# Zea mays Peptidyl-prolyl cis-trans isomerase (ZEAMMB73_Zm00001d035761) [A0A1D6LIK1]

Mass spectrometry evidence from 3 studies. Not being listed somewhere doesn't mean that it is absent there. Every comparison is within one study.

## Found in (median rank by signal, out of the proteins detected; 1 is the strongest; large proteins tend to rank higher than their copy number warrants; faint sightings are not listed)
- leaf — rank 120 of 1500 (1 study)

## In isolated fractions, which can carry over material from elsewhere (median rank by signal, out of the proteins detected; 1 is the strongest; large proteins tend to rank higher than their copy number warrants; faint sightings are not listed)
- leaf, depleted of abundant proteins — rank 69 of 2100 (1 study)
- root, soluble fraction — rank 310 of 1100 (1 study)

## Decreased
- PEG osmotic stress vs control in sensitive line — leaves of popcorn maize seedlings of the osmotic-sensitive inbred line 1877-3 — 3-fold (n=3)